aroC – chorismate synthase in Haloferax volcanii [HVO_1306]

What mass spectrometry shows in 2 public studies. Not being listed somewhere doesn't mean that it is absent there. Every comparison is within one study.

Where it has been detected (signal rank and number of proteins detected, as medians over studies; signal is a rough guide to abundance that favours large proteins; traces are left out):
- cultured cells [no. 540 of 2200 (1 study)]

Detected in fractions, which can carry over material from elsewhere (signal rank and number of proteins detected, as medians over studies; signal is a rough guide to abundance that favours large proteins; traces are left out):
- cultured cells, soluble fraction [no. 340 of 2200 (1 study)]
- cultured cells, membranes [no. 540 of 2200 (1 study)]